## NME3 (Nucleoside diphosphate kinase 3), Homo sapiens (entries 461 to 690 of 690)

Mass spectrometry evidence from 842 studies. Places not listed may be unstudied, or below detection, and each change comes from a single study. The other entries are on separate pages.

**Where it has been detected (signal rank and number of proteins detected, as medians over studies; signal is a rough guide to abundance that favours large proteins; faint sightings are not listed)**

- Huh7 cells (Homo sapiens with Severe acute respiratory syndrome coronavirus 2): rank 4200 of 7600 (1 study)
- MEG-01 cells: rank 4200 of 7300 (2 studies, 4000 to 4400)
- BLM cells: rank 4300 of 7700 (1 study)
- HCT-15 cells: rank 3600 of 5400 (1 study)
- GP2d cells: rank 3900 of 6200 (1 study)
- SNU-423 cells: rank 4000 of 6600 (1 study)
- LM3 cells: rank 3600 of 5300 (1 study)
- HFFF-TERT fibroblasts (Homo sapiens with Human betaherpesvirus 5): rank 4400 of 7800 (1 study)
- bronchial epithelial cells: rank 3700 of 5500 (1 study)
- A375R cells: rank 3800 of 5600 (1 study)
- renal proximal tubular epithelial cells (Homo sapiens with BK polyomavirus): rank 4400 of 7500 (1 study)
- renal proximal tubular epithelial cells: rank 4400 of 7500 (1 study)
- cholangiocytes: rank 4400 of 7500 (1 study)
- iPSC-derived astrocytes (Homo sapiens with JC polyomavirus): rank 4500 of 7600 (1 study)
- urothelial cells (Homo sapiens with BK polyomavirus): rank 4500 of 7500 (1 study)
- DKFZ-BT40 cells: rank 3900 of 5600 (1 study)
- urothelial cells: rank 4500 of 7500 (1 study)
- HAP1 cells: rank 4400 of 7200 (8 studies, middle half 4000 to 4600)
- RCC4 cells: rank 4200 of 6300 (1 study)
- blastocyst: rank 4000 of 5800 (1 study)
- SNU-C5 cells: rank 4700 of 8000 (1 study)
- SNU-C5 cells (Homo sapiens with Escherichia coli): rank 5000 of 9100 (1 study)
- trophectoderm-like cells: rank 4900 of 8600 (1 study)
- Ewing sarcoma cells: rank 4600 of 7300 (1 study)
- A549 cells (Homo sapiens with Simian adenovirus Y25 with Severe acute respiratory syndrome coronavirus 2): rank 4300 of 6400 (1 study)
- foreskin fibroblasts: rank 5100 of 9000 (1 study)
- GAMG cells: rank 4400 of 6600 (1 study)
- SW480 cells: rank 4700 of 7400 (6 studies, 2600 to 5200)
- MCF7 and T47D cells: rank 4700 of 7400 (1 study)
- HFFF2 cells (Homo sapiens with Human betaherpesvirus 5): rank 4600 of 6800 (1 study)
- SW620 cells: rank 4800 of 7300 (2 studies, 4200 to 5400)
- TIG-3 cells: rank 4600 of 6700 (1 study)
- Caco-2 cells: rank 4800 of 7400 (1 study)
- Caco-2 cells (Homo sapiens with Severe acute respiratory syndrome coronavirus 2): rank 4900 of 7400 (1 study)
- NALM-6 cells: rank 5200 of 8100 (1 study)
- LS1034 cells: rank 5100 of 7900 (1 study)
- D283 Med cells: rank 5800 of 9600 (1 study)
- iPSC-derived retinal pigment epithelium: rank 5200 of 7600 (1 study)
- LPS141 cells: rank 5600 of 8200 (1 study)
- HT-1080 cells: rank 5700 of 8200 (1 study)
- lymphoma cell lines: rank 6200 of 9100 (1 study)
- 1321N1 cells: rank 7100 of 11000 (1 study)

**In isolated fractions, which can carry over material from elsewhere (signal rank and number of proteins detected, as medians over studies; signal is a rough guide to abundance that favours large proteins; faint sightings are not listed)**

- NCI-H358 tumoroids, extracellular matrix extract: rank 94 of 2500 (1 study)
- PC-3 cells, extracellular vesicles: rank 170 of 3600 (1 study)
- HCT116 cells, mitochondria: rank 390 of 2700 (1 study)
- HEK293 cells, mitochondria: rank 650 of 7000 (2 studies, 150 to 1100)
- angular gyrus, sarkosyl-insoluble fraction: rank 690 of 7500 (1 study)
- induced pluripotent stem cells, mitochondria-enriched membranes: rank 560 of 3300 (1 study)
- lung, insoluble fraction: rank 370 of 1400 (1 study)
- U2OS cells, mitochondria-enriched membranes: rank 640 of 3900 (1 study)
- MCF7 cells, membrane and organelle fraction: rank 450 of 1800 (1 study)
- HEK293T cells, mitochondria: rank 580 of 2700 (1 study)
- myeloma plasma cells, cell surface: rank 510 of 2000 (1 study)
- LoVo cells, culture medium: rank 530 of 2100 (1 study)
- lung adenocarcinoma cell lines, membranes: rank 570 of 2200 (1 study)
- RPMI 8226 cells, cell surface: rank 710 of 3400 (1 study)
- umbilical vein endothelial cells, mitochondria: rank 790 of 2900 (1 study)
- U2OS cells, mitochondrial membranes: rank 910 of 3600 (1 study)
- IMR-90 cells, insoluble fraction: rank 1300 of 7300 (1 study)
- IMR-90 cells, soluble fraction: rank 1300 of 7100 (1 study)
- retinal pigment epithelium, mitochondria-enriched fraction: rank 1100 of 4100 (1 study)
- LNCaP cells, extracellular vesicles: rank 1000 of 3800 (1 study)
- retina, RIPA buffer extract: rank 1200 of 4600 (1 study)
- cerebral cortex, microvessels: rank 1600 of 6100 (1 study)

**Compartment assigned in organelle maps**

- mitochondrion: NCI-H1568 cells, NCI-H1975 cells, NCI-H2009 cells, NCI-H727 cells, Flp-In 293 cells, MRC-5 cells, HEK293 cells, SGBS adipocytes, iNeurons
- mitochondrial membrane: HCC827 cells, MCF7 cells, NCI-H322 cells

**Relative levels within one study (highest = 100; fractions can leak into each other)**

- SK-BR-3 cells 100, HCC70 cells 82, BT-549 cells 81, MCF7 cells 79, down to HCC1954 cells 43
- T47D cells 100, MCF7 cells 88, HCC1419 cells 73, SUM149PT cells 47, down to CAL-51 cells 31
- MDA-MB-453 cells 100, HCC2157 cells 60, SUM185PE cells 58, BT-549 cells 38, down to HCC1937 cells 25
- Kupffer cells 100, hepatocytes 93, hepatic stellate cells 20, liver sinusoidal endothelial cells 12
- ME-1 cells 100, HL-60 cells 90, THP-1 cells 53, MM1 cells 52, down to NB4 cells 6
- COG-LL-394h cells 100, MHH-CALL-4 cells 97, CCRF-SB cells 90, Kasumi-9 cells 90, down to A3 cells 16
- TT cells 100, SU.86.86 cells 37, KYSE-270 cells 10, COR-L24 cells 2
- HLF cells 100, SNU-387 cells 99, HuH-1 cells 56, PLC/PRF/5 cells 48, down to HepG2 cells 16
- MCF7 cells 100, NCI-H2030 cells 74, K562 cells 20, NCI-H1975 cells 18, down to A431 cells 4
- PANC-1 cells 100, HPAC cells 67, AsPC-1 cells 60, MIA PaCa-2 cells 38, down to SW1990 cells 13
- LNCaP cells 100, MCF7 cells 12, A549 cells 10, HEK293 cells 8, down to Jurkat cells 1
- SNU-387 cells 100, HLF cells 100, HuH-1 cells 56, PLC/PRF/5 cells 48, down to HepG2 cells 16
- NCI-H1437 cells culture medium 100, NCI-H1975 cells culture medium 47, NCI-H23 cells culture medium 41
- astrocytes 100
- astrocytes membranes 100
- IGROV1 cells 100, A2780 cells 93, CaOV3 cells 93, JHOC-5 cells 78, down to NIH:OVCAR-3 cells 7
- K562 cells 100, NOMO-1 cells 55, MOLM-16 cells 39
- fractions of HEK293T cells: REEP5-positive ER membrane vesicles 100, microsomes 38, whole 36
- fractions of MDA-MB-231 cells: blebbisomes 100, motile vesicles 95, large extracellular vesicles 85, small extracellular vesicles 17

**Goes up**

- 6 Gy irradiation (48 h) vs untreated, in PBRM1 knockout cells, in human 1BR3-hTERT immortalized fibroblasts: 1.8-fold (n=2)
- 22Rv1 prostate cancer cells vs benign RWPE-1 cells, both in MEM, in human 22Rv1 prostate cancer cells vs human RWPE-1 benign prostate epithelial cells: 2.6-fold (n=3)
- term vs second trimester gestation, in extracellular vesicles isolated from human amniotic fluid: 1.6-fold (n=6)
- osteogenic induction for 14 days vs growth medium (day 0), mock control cells, in human ASC/TERT1 adipose-derived mesenchymal stem cells carrying an empty vector: 2.8-fold (n=3)
- osteogenic induction for 14 days vs growth medium (day 0), control shRNA cells, in human ASC/TERT1 adipose-derived mesenchymal stem cells carrying a control shRNA vector: 3.2-fold (n=3)
- adipogenic differentiation (14 days) vs undifferentiated, in human bone marrow-derived mesenchymal stromal cells expanded in culture: 2.1-fold (n=5)
- cortical organoids (IDMA medium) vs undifferentiated iPSCs, in 10-week cortical organoids differentiated from human induced pluripotent stem cells vs human induced pluripotent stem cells (UCLiOO017-A-1 line): 2.5-fold (n=3)
- cortical organoids (BrainPhys medium) vs undifferentiated iPSCs, in 10-week cortical organoids differentiated from human induced pluripotent stem cells vs human induced pluripotent stem cells (UCLiOO017-A-1 line): 3.1-fold (n=3)
- LIN28B siRNA vs non-targeting control siRNA, in human Daoy medulloblastoma cells: 1.8-fold (n=3)
- conversion into adipocyte-like cells vs non-converted fibroblasts, in normal human dermal fibroblasts cultured in vitro: 15-fold (n=6)
- 60 days of differentiation vs undifferentiated stem cells, in human neocortex-derived neuroepithelial stem cell cultures: 1.8-fold (n=3)
- 120 days of differentiation vs undifferentiated stem cells, in human neocortex-derived neuroepithelial stem cell cultures: 1.9-fold (n=2)
- rosiglitazone vs solvent control, in adipocytes differentiated in culture from stromal vascular fraction cells of human subcutaneous adipose tissue: 2-fold (n=7)
- doxycycline-induced EWSR1-FLI1 knockdown vs untreated, in human EW-7 Ewing sarcoma cells with doxycycline-inducible EWSR1-FLI1 shRNA: 2-fold (n=3)
- YRDC knockdown vs control knockdown, both in high threonine medium, in human GSC456 glioblastoma stem cells: 1.7-fold (n=4)
- chronic heat stress 39 °C for 4 days vs 37 °C, wild type, in human HEK293T cells: 1.7-fold (n=3)
- MG132 vs DMSO in cysteine-free medium, in human HEK293T cells: 1.6-fold (n=4)
- elesclomol with CuCl2 vs vehicle (DMSO), in human HT-1080 fibrosarcoma cells: 1.6-fold (n=3)
- replicative senescent vs proliferative, in NP-40-insoluble fraction of human IMR90 lung fibroblasts: 1.5-fold (n=4)
- replicative senescent vs proliferative, both ATP-supplemented, in NP-40-soluble fraction of human IMR90 lung fibroblasts: 1.6-fold (n=4)
- Inflachromene (5 days) vs untreated, in proliferative early-passage human IMR90 lung fibroblasts: 2.4-fold (n=3)
- serum starvation (0.01% FBS, 1 day) vs complete medium, in proliferative early-passage human IMR90 lung fibroblasts: 1.7-fold (n=3)
- Ngn2-induced neurons (18 days) vs hiPSCs, in human hiPSC-derived Ngn2-induced neurons vs human hiPSCs: 3.2-fold (n=2)
- day 14 of neuronal induction vs undifferentiated iPSCs, in human iPSC-derived cells carrying doxycycline-inducible NGN2, cultured feeder-free: 1.5-fold (n=3)
- day 17 of differentiation vs day 0, in human induced pluripotent stem cells differentiated into keratinocytes in culture: 1.8-fold (n=5)
- day 7 of neuronal differentiation vs undifferentiated iPSCs, in human KOLF2.1J iPSCs differentiated into neurons in culture: 1.9-fold (n=5)
- day 10 of neuronal differentiation vs undifferentiated iPSCs, in human KOLF2.1J iPSCs differentiated into neurons in culture: 1.8-fold (n=5)
- day 14 of neuronal differentiation vs undifferentiated iPSCs, in human KOLF2.1J iPSCs differentiated into neurons in culture: 2.2-fold (n=5)
- day 21 of neuronal differentiation vs undifferentiated iPSCs, in human KOLF2.1J iPSCs differentiated into neurons in culture: 2.2-fold (n=5)
- day 28 of neuronal differentiation vs undifferentiated iPSCs, in human KOLF2.1J iPSCs differentiated into neurons in culture: 2-fold (n=5)
- day 13 of differentiation vs day 0 iPSCs, in human Ff-I01 iPSCs differentiated into hepatocyte-like cells in 2D culture: 1.4-fold (n=3)
- day 17 of differentiation vs day 0 iPSCs, in human Ff-I01 iPSCs differentiated into hepatocyte-like cells in 2D culture: 1.8-fold (n=2)
- differentiation day 1 (24 h) vs proliferating myoblasts (day -1), in immortalized human KM155C25 skeletal muscle satellite cells: 1.3-fold (n=3)
- differentiation day 2 (48 h) vs proliferating myoblasts (day -1), in immortalized human KM155C25 skeletal muscle satellite cells: 1.5-fold (n=3)
- differentiation day 3 (72 h) vs proliferating myoblasts (day -1), in immortalized human KM155C25 skeletal muscle satellite cells: 1.5-fold (n=3)
- differentiation day 4 (96 h) vs proliferating myoblasts (day -1), in immortalized human KM155C25 skeletal muscle satellite cells: 1.6-fold (n=3)
- LNCaP prostate cancer cells vs benign RWPE-1 cells, both in MEM, in human LNCaP prostate cancer cells vs human RWPE-1 benign prostate epithelial cells: 3-fold (n=3)
- 10 nM R1881 vs ethanol vehicle, in human LNCaP cells grown in charcoal-stripped serum medium: 1.5-fold (n=3)
- day 15 of differentiation vs day 0, wild type, in human LUHMES cells differentiated towards neurons in culture: 6.7-fold (n=3)
- palbociclib (7 days) vs DMSO, in serum-containing medium, in human MDA-MB-231 breast cancer cells: 1.7-fold (n=2)
- palbociclib (7 days) vs DMSO, serum-free medium for the last 24 h, in human MDA-MB-231 breast cancer cells: 1.5-fold (n=3)
- formalin-fixed paraffin-embedded vs fresh frozen preservation, in WHO grade I meningioma tumour tissue from patients: 2.4-fold (n=8)
- 100 nM crenolanib vs DMSO control, in human MOLM-14 acute myeloid leukemia cells: 1.3-fold (n=3)
- crenolanib plus HPI-1 combination vs DMSO control, in human MOLM-14 acute myeloid leukemia cells: 1.3-fold (n=3)
- day 10 vs day 1 of differentiation, without IGF1, in primary human myotubes differentiated in culture from skeletal muscle myoblasts in serum-free medium: 2.4-fold (n=4)
- day 10 vs day 1 of differentiation, with IGF1, in primary human myotubes differentiated in culture from skeletal muscle myoblasts in serum-free medium: 2.2-fold (n=4)
- ALKAL2 with lorlatinib vs ALKAL2 alone, 24 h, in human NB1 neuroblastoma cells: 1.4-fold (n=2)
- ONECUT2 induction with doxycycline vs uninduced, in human NCI-H510 small cell lung cancer cells with doxycycline-inducible ONECUT2: 2.5-fold (n=4)
- day 120 vs day 40 in hSYN1::dTomato+ neurons, in hSYN1::dTomato-positive cells FACS-sorted from telencephalic organoids grown from human H9 dual reporter stem cells: 1.3-fold (n=3)
- RMC-7977 (168 h) vs DMSO, in human PANC-1 pancreatic cancer cells: 1.6-fold (n=3)
- day 59 duct-like organoids vs day 13 pancreatic progenitors, in pancreatic cells differentiated in vitro from human embryonic stem cell line HUES8: 1.7-fold (n=3)
- 500 nM brequinar (7 days) vs DMSO, in human PaTu-8902 pancreatic cancer cells: 2.1-fold (n=3)
- 5 uM brequinar (7 days) vs DMSO, in human PaTu-8902 pancreatic cancer cells: 1.9-fold (n=3)
- 5 uM brequinar (24 h) vs DMSO, in human PaTu-8988T pancreatic cancer cells: 1.5-fold (n=3)
- day 8 vs day 0 of neuronal induction, 2D culture, in human ReNcell neural stem cells differentiated into neurons: 1.8-fold (n=2)
- day 18 vs day 0 of neuronal induction, 2D culture, in human ReNcell neural stem cells differentiated into neurons: 2-fold (n=2)
- day 18 vs day 0 of neuronal induction, 3D culture, in human ReNcell neural stem cells differentiated into neurons: 1.7-fold (n=2)
- retinoic acid (7 days) vs vehicle, in human SH-SY5Y neuroblastoma cells: quantified only in RA 7 d (n=3)
- differentiated vs undifferentiated, wild type, in human SH-SY5Y neuroblastoma cells: 2.3-fold (n=3)
- FT671 vs DMSO, undifferentiated, in human SH-SY5Y neuroblastoma cells: 4-fold (n=3)
- retinoic acid in 10% FBS for 6 days vs undifferentiated, in human SH-SY5Y neuroblastoma cells: 4.1-fold (n=3)
- retinoic acid then retinoic acid plus TPA in 10% FBS for 6 days vs undifferentiated, in human SH-SY5Y neuroblastoma cells: 3.6-fold (n=3)
- retinoic acid in 3% FBS for 6 days vs undifferentiated, in human SH-SY5Y neuroblastoma cells: 3.2-fold (n=3)
- retinoic acid then retinoic acid plus TPA in 3% FBS for 6 days vs undifferentiated, in human SH-SY5Y neuroblastoma cells: 3.3-fold (n=3)
- differentiation for 10 days vs undifferentiated, wild type, in human SH-SY5Y neuroblastoma cells: 2.2-fold (n=3)
- abrocitinib 4 weeks vs before treatment, lesional skin, in skin tape strips from adults with moderate-to-severe atopic dermatitis, abrocitinib arm: 1.8-fold (n=11)
- 500 nM decitabine vs untreated, in human SKOV3-IP1 ovarian cancer cells: 1.9-fold (n=3)
- Semliki Forest virus infection vs mock, in human THP-1 cells: 1.6-fold (n=4)
- PMA-differentiated M0 macrophages vs undifferentiated THP-1 monocytes, in PMA-differentiated human THP-1 macrophages vs human THP-1 cells: 2.2-fold (n=3)
- TBXT-inhibiting DARPin D4 vs control DARPin E3_5, both with non-targeting sgRNA, in human UM-Chor1 chordoma cells expressing Cas9: 1.7-fold (n=3)
- TA shRNA knockdown vs no knockdown, both with doxycycline for 9 days, in human WaGa Merkel cell carcinoma cells: 1.9-fold (n=3)
- TA shRNA knockdown vs wild type (10 days), in human WaGa Merkel cell carcinoma cells: 1.9-fold (n=3)
- etoposide-resistant WERI-ETOR vs parental WERI-RB1, in human WERI-RB1 retinoblastoma cells: 2.6-fold (n=5)
- aging vs control, in human WI-38 fibroblast cells: 1.5-fold

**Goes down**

- TGS1 knockdown vs control shRNA, in human acute myeloid leukaemia cells: 1.5-fold (n=3)
- EBV infection (2 days) vs uninfected, in primary B cells isolated from human peripheral blood and cultured: 1.6-fold (n=3)
- EBV infection (4 days) vs uninfected, in primary B cells isolated from human peripheral blood and cultured: 2.3-fold (n=3)
- EBV infection (7 days) vs uninfected, in primary B cells isolated from human peripheral blood and cultured: 2.3-fold (n=3)
- EBV infection (14 days) vs uninfected, in primary B cells isolated from human peripheral blood and cultured: 1.4-fold (n=3)
- BT-549 triple-negative breast cancer cells vs non-tumorigenic MCF-10A cells, in human BT-549 breast cancer cells vs human MCF-10A breast epithelial cells: 2.2-fold (n=9)
- embryoid bodies vs iPSCs, in embryoid bodies differentiated from human hi12 iPSCs vs human hi12 induced pluripotent stem cells: 1.9-fold (n=3)
- BRG1 knockout after 8 months vs early time point, in human HCT116 colorectal cancer cells: 1.5-fold (n=2)
- AAV5 triple transfection (72 h) vs mock transfection, in human FreeStyle 293-F (HEK293) suspension cells: 1.9-fold (n=3)
- HNF4A DNA-binding domain deletion vs wild type, at day 16, in immature hepatocytes (day 16 of differentiation) derived from human embryonic stem cells: 1.5-fold (n=4)
- NCGC-6782 (1 µM, 24 h) vs DMSO, in human HT-1080 cells: 1.8-fold (n=4)
- 25 µM mitragynine (24 h) vs DMSO vehicle, in human HT-29 colorectal adenocarcinoma cells: 2.1-fold (n=5)
- 50 µM mitragynine (24 h) vs DMSO vehicle, in human HT-29 colorectal adenocarcinoma cells: 1.8-fold (n=5)
- chronic BRAF-inhibitor resistant vs parental, both DMSO-treated, in human K029A melanoma cells: 2.1-fold (n=3)
- pitavastatin plus GGPP vs pitavastatin alone, in BRAF-inhibitor resistant cells, in human K029A melanoma cells: 1.4-fold (n=3)
- CL1-5 cell line vs CL1-0 cell line, in membrane proteins from human lung adenocarcinoma cell lines: 2.4-fold (n=3)
- squamous cell carcinoma vs adenocarcinoma, in early-stage non-small cell lung cancer tumours: 1.3-fold (n=32)
- large cell neuroendocrine carcinoma vs adenocarcinoma, in early-stage non-small cell lung cancer tumours: 1.6-fold (n=10)
- MDA-MB-231 triple-negative breast cancer cells vs non-tumorigenic MCF-10A cells, in human MDA-MB-231 breast cancer cells vs human MCF-10A breast epithelial cells: 8.2-fold (n=9)
- EZH2 inhibitor vs DMSO, in human OCI-Ly7 diffuse large B cell lymphoma cells: 1.6-fold (n=4)
- signet ring carcinoma cells vs non-cancerous epithelial cells, in laser-microdissected cells from formalin-fixed prostate tissue of a patient with signet ring cell carcinoma: 3.3-fold (n=3)
- 48 h after enzymatic dissociation vs undissociated monolayer, in human induced pluripotent stem cell-derived retinal pigment epithelium monolayers: 1.7-fold (n=3)
- palbociclib alone (enlarged) vs palbociclib plus Torin1 for 6 days, in human RPE1 cells arrested in G1 with palbociclib: 1.3-fold (n=3)
- enlarged cells vs contact-inhibited cells, both in palbociclib for 6 days, in human RPE1 cells arrested in G1 with palbociclib: 1.4-fold (n=3)
- 7 days after wounding vs 1 day after wounding, in full-thickness skin biopsies from leg wounds of healthy older adults: 1.7-fold (n=14)
- 32 °C vs 37 °C in non-silencing control cells, in human U-2 OS osteosarcoma cells: 1.9-fold (n=4)
- 32 °C vs 37 °C in CPSF6 knockdown cells, in human U-2 OS osteosarcoma cells: 1.7-fold (n=4)
- reconditioning with whole blood vs decellularized, in tissue-engineered human veins: 1.3-fold (n=15)

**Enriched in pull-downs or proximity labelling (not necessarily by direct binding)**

- NCAP-GFP-His pull-down vs GFP-His alone, both untreated, in anti-His pull-downs from human A549 lung carcinoma cells transfected with GFP-His-tagged constructs: quantified only in NCAP, untreated (n=3)
- 3xFLAG-AMBRA1 pull-down vs 3xFLAG alone, in anti-FLAG pull-downs from human BT-12 atypical teratoid rhabdoid tumor cells: 2-fold (n=5)
- 3xFLAG-AMBRA1 pull-down vs 3xFLAG alone, in anti-FLAG pull-downs from human BT-16 atypical teratoid rhabdoid tumor cells: quantified only in BT16 AMBRA1 (n=5)
- RPAP3 BioID vs EGFP BioID, starvation, in streptavidin pull-downs of BioID-labelled proteins from human Flp-In T-REx 293 cells: 2.6-fold (n=3)
- ADAR1 p110 EAA mutant bait vs GFP control bait, no interferon, in tagged-bait pull-downs from human Flp-In T-REx 293 cells: 3-fold (n=3)
- wild-type GCase pull-down vs empty vector control, in anti-FLAG pull-downs from human Flp-In T-REx HEK293 cells inducibly expressing V5-FLAG-tagged GCase or empty vector: quantified only in WT GCase (n=2)
- E326K GCase pull-down vs empty vector control, in anti-FLAG pull-downs from human Flp-In T-REx HEK293 cells inducibly expressing V5-FLAG-tagged GCase or empty vector: quantified only in E326K GCase (n=2)
- L444P GCase pull-down vs empty vector control, in anti-FLAG pull-downs from human Flp-In T-REx HEK293 cells inducibly expressing V5-FLAG-tagged GCase or empty vector: quantified only in L444P GCase (n=2)
- SLC12A6 pull-down vs GFP-SH control pull-down, in Strep-Tactin pull-downs from human HEK293 cells with doxycycline-induced tagged protein expression: 3.1-fold (n=2)
- FLAG-TOM20 pull-down vs control pull-down, in anti-FLAG pull-downs of mitochondria from human HEK293 Flp-In T-REx cells: 15-fold (n=4)
- GFP-NRBP1 pull-down vs wild-type cells (no GFP), untreated, in anti-GFP pull-downs from human HEK293 cells: 7.5-fold (n=5, technical repeats)
- GFP-NRBP1 pull-down vs wild-type cells (no GFP), both treated with 0.5 M sorbitol for 30 min, in anti-GFP pull-downs from human HEK293 cells: 9.9-fold (n=5, technical repeats)
- GlcNAz labeling vs no GlcNAz, in GlcNAz click-chemistry pull-downs from human HEK293T cells: 11-fold (n=3)
- anti-TOMM20 antibody vs control IgG, in antibody-guided proximity-labeling pull-downs from human HEK293T cells: 4.8-fold (n=3)
- TOMM22-FLAG pull-down vs empty vector pull-down, in anti-FLAG pull-downs from mitochondria of human HEK293T cells: 3-fold (n=4)
- TOMM22-FLAG pull-down vs empty vector pull-down, both after tBu-PhoX crosslinking, in anti-FLAG pull-downs from mitochondria of human HEK293T cells: quantified only in TOMM22-FLAG crosslinked (n=5)
- AFG3L2-His pull-down vs cells without His-tagged bait, in anti-His pull-downs from human HEK293T Flp-In T-REx cells after DSP cross-linking and digitonin lysis: 2.3-fold (n=4)
- AFG3L2 E408Q-His pull-down vs cells without His-tagged bait, in anti-His pull-downs from human HEK293T Flp-In T-REx cells after DSP cross-linking and digitonin lysis: 3.1-fold (n=4)
- 673A-MA probe pull-down vs DMSO no-probe control, in streptavidin pull-downs from human cells with doxycycline-induced NRAS Q61R expression after 14 days of senescence induction: 5.2-fold (n=4)
- 3D spheres enriched for cancer stem cells vs adherent 2D culture, in primary high-grade serous ovarian cancer cells derived from patient ascites and cultured ex vivo: 1.9-fold (n=10)
- HA-FLAG-CCNF pull-down vs HA-FLAG-TBC1D7 pull-down, in anti-HA pull-downs from human SH-SY5Y cells stably expressing HA-FLAG-tagged proteins: 4.4-fold (n=3)

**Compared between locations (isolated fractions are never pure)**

- immune-enriched vs tumor-enriched cellular neighborhood, in archival FFPE triple-negative breast cancer tissue, laser-microdissected cellular neighborhoods: 2.5-fold lower (n=4)
- isolated cerebral vessels vs bulk cortical tissue, in cortical brain tissue of healthy adult humans: 5.9-fold higher (n=4)
- cortical plate vs ventricular zone, in microdissected layers of human developing neocortex: 2.8-fold higher (n=4, technical repeats)
- fibroblastic foci vs IPF alveoli, in laser-capture microdissected formalin-fixed lung tissue from humans: 3-fold lower (n=12)
- foreskin fibroblasts vs H9 embryonic stem cells, in Homo sapiens: 1.4-fold lower (n=3)
- immortalized HCMEC/D3 cells vs primary HBMVEC, in Homo sapiens: 1.9-fold lower (n=3)
- HCT116 vs HCT15 cells, both with BSA vehicle, in Homo sapiens: 2-fold higher (n=6)
- hepatic stellate cells vs hepatocytes, in Homo sapiens: 3.8-fold lower (n=3)
- HepG2 cells vs PH5CH hepatocytes, in Homo sapiens: 1.5-fold lower (n=3)
- KURAMOCHI vs OVSAHO cells, in Homo sapiens: quantified only in KURAMOCHI (n=6)
- KURAMOCHI vs CAOV3 cells, in Homo sapiens: 1.9-fold lower (n=6)
- CD44-negative GLAST-negative oligodendrocyte-like cells vs CD44-positive GLAST-positive astrocyte-like cells, in sorted cells of the IDH1-mutant astrocytoma-derived line LGG275 after growth factor withdrawal: 2.5-fold lower (n=3)
- liver sinusoidal endothelial cells vs hepatocytes, in Homo sapiens: 6.5-fold lower (n=3)
- MCF-7 vs HEK293 cells, in Homo sapiens: 2.3-fold higher (n=3)
- MoVes vs small EVs, in extracellular vesicles from human MDA-MB-231 breast cancer cells: 5.5-fold higher (n=3)
- nucleus vs cytosol, in human neural stem cells: 2-fold lower (n=4)
- hSYN1::dTomato+ neurons vs SOX2::EGFP+ progenitors at day 60, in Homo sapiens: 1.5-fold higher (n=3)
- hSYN1::dTomato+ neurons vs SOX2::EGFP+ progenitors at day 90, in Homo sapiens: 1.5-fold higher (n=3)
- hSYN1::dTomato+ neurons vs SOX2::EGFP+ progenitors at day 120, in Homo sapiens: 1.5-fold higher (n=3)
- islets vs exocrine tissue, non-pregnant, in Homo sapiens: 2.2-fold higher (n=6)
- stroma vs tumor epithelium, in Homo sapiens: 1.9-fold lower (n=15)

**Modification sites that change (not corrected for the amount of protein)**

- S142 phosphorylation (Q13232): 10% serum (10 min) vs untreated, in human ML-1 cells: 3-fold lower (n=4)